**MMP0080 (Glutamate synthase large subunit archaeal subunit 1) in Methanococcus maripaludis [Q6M138]**

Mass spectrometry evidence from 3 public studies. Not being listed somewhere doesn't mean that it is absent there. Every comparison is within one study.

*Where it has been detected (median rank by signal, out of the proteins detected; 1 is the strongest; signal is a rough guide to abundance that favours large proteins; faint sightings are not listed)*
  cultured cells [#260 of 730 (3 studies, 220 to 290)]
  cultured cells (Methanococcus maripaludis with Desulfovibrio vulgaris) [#760 of 3000 (1 study)]

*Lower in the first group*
  syntrophic coculture of Methanococcus maripaludis and Desulfovibrio vulgaris; HR2 coculture sample 300 vs ancestral coculture: 2.7x (n=5)
  syntrophic coculture of Methanococcus maripaludis and Desulfovibrio vulgaris; HR2 coculture sample 1000 vs ancestral coculture: 3.3x (n=5)